grsf1, G-rich RNA sequence-binding factor 1 in Danio rerio

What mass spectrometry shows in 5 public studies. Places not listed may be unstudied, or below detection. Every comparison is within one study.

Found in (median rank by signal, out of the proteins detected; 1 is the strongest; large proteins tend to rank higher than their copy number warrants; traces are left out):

ventricle; #1400 of 5000 (1 study)
atrium; #1600 of 5300 (1 study)
larval trunk; #2000 of 5700 (1 study)
PAC2 cells; #2400 of 6400 (1 study)
sperm; #2600 of 4700 (1 study)
liver; #3000 of 5200 (1 study)

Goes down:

day 18 (early stationary phase) vs day 7 (mid-exponential phase) — zebrafish PAC2 embryonic cell line cultured cells — 1.9× (n=3)